Tmem223, Transmembrane protein 223 in Mus musculus [Q9CQE2]

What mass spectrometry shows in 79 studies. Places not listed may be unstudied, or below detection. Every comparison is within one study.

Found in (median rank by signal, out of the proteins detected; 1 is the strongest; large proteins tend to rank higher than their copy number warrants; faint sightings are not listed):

- cardiomyocytes: #1600 of 5800 (2 studies, 850 to 2300)
- left ventricle: #1600 of 4800 (3 studies, 1500 to 2200)
- right ventricle: #1800 of 4800 (2 studies, 1600 to 2100)
- lens fiber cells: #1500 of 2300 (1 study)
- heart: #2200 of 4800 (15 studies, middle half 1900 to 2800)
- soleus muscle: #2300 of 4900 (4 studies, 1300 to 2500)
- gastrocnemius muscle: #2100 of 4100 (3 studies, 2100 to 3100)
- large intestine: #2800 of 7300 (1 study)
- brown adipose tissue: #2600 of 5600 (6 studies, 2100 to 4200)
- adipose tissue: #3000 of 6500 (1 study)
- stomach: #3200 of 7100 (1 study)
- lens: #2200 of 3200 (1 study)
- cortex: #3200 of 6700 (1 study)
- subcutaneous adipose tissue: #3700 of 8700 (1 study)
- skeletal muscle: #2500 of 3700 (3 studies, 2300 to 2600)
- hippocampus: #3400 of 6700 (2 studies, 3200 to 3600)
- kidney: #3400 of 6700 (11 studies, middle half 2900 to 4800)
- intestinal epithelial cells: #3800 of 7300 (1 study)
- kidney tubules: #3500 of 6100 (2 studies, 3500 to 3600)
- spinal cord neural stem cells: #3400 of 5400 (1 study)
- visceral adipose tissue: #4400 of 8700 (1 study)
- small intestine epithelium: #3300 of 4900 (1 study)
- CD4+ T cells: #4000 of 7100 (1 study)
- gonadal adipose tissue: #3900 of 6400 (1 study)
- cerebellum: #4000 of 6900 (3 studies, 3900 to 4700)
- kidney glomerulus: #4600 of 8800 (1 study)
- retina: #4300 of 7300 (1 study)
- hematopoietic progenitor cells: #4100 of 6600 (1 study)
- cerebral cortex: #4300 of 7000 (1 study)
- subcutaneous white adipose tissue: #4100 of 6100 (1 study)
- colon: #4800 of 8200 (2 studies, 4600 to 5000)
- small intestine: #4400 of 6900 (1 study)
- hepatocytes: #4500 of 7100 (2 studies, 4000 to 5100)
- pancreas: #4700 of 7400 (2 studies, 4500 to 4900)
- brain endothelial cells: #4700 of 7200 (1 study)
- thoracic aorta: #4900 of 7900 (1 study)
- brain: #4900 of 7600 (4 studies, 4000 to 6800)
- primary neurons: #5600 of 9200 (1 study)
- IMG microglial cells: #5200 of 7800 (2 studies, 5000 to 5400)
- liver: #5200 of 7800 (7 studies, 4000 to 6800)
- spinal cord stem cell cultures: #5300 of 7700 (1 study)
- fibroblasts: #5400 of 7900 (1 study)
- thalamus: #5900 of 8800 (1 study)
- glomeruli: #6200 of 9700 (1 study)

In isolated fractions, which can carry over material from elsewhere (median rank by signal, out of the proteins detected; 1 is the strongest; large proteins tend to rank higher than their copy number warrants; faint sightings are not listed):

- hippocampus, synaptosomes: #2400 of 8100 (1 study)

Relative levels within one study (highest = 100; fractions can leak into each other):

- heart 100, skeletal muscle 46, kidney 43, large intestine 42, down to gonadal adipose tissue 24

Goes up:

- membrane fraction of bone marrow cells from INR leukemic mice co-cultured with bone marrow endothelial cells | Compound 27 Elovl1 inhibitor (7 days) vs vehicle | 1.7x (n=3)
- kidney of C57BL/6J mice | 4 weeks vs 1 week of age | 1.6x (n=10)
- whole lenses of postnatal day 1 C57BL/6J mice vs whole lenses of embryonic day 15.5 C57BL/6J mice | postnatal day 1 vs embryonic day 15.5, wild type | 1.5x (n=3)
- whole lenses of postnatal day 30 C57BL/6J mice vs whole lenses of postnatal day 1 C57BL/6J mice | postnatal day 30 vs postnatal day 1, wild type | 1.7x (n=3)
- quiescent primary lung fibroblasts from mice, grown to confluence in culture | 450 mOsm/l medium vs 350 mOsm/l control, both at 37 °C | 1.5x (n=2)
- subcutaneous white adipose tissue of male C57BL/6J mice | cold (5 °C) vs thermoneutral (30 °C), 3 weeks | 1.9x (n=5)

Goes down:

- heart tissue of mice | heterozygous Chchd10 mutant knock-in vs wild type | 1.6x (n=4)
- right ventricle of mice | Pkp2 conditional knockout vs control | 1.3x (n=5)

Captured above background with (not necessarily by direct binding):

- biotinylated proteins captured from hippocampal CA1 pyramidal neurons of mice | PSD95 intrabody-TurboID vs control TurboID, AppNL-G-F mice, 1 month | 2.5x (n=4)
- biotinylated proteins captured from hippocampal CA1 pyramidal neurons of mice | PSD95 intrabody-TurboID vs control TurboID, wild-type mice, 6 months | 2.6x (n=4)
- biotinylated proteins captured from hippocampal CA1 of mice | PSD95-TurboID in stratum oriens vs control TurboID | 2.3x (n=4)

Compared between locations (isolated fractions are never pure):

- Mus musculus | kidney vs brain | 1.7x higher (n=2)